SLC13A2 Uncharacterized protein, Sus scrofa [F1RNC8]

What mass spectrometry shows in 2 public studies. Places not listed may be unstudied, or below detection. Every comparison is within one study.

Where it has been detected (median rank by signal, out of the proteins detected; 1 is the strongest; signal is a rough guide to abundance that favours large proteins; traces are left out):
jejunum | #2300 of 3500 (1 study)

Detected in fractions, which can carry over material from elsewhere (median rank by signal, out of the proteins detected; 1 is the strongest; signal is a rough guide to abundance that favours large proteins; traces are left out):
seminal plasma, extracellular vesicles | #510 of 1800 (1 study)

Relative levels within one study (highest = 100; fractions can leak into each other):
jejunum 100, proximal colon 56, distal colon 55

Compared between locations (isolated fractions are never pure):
gastrointestinal mucus of adult pig; jejunum vs proximal colon: 1.7× higher (n=3)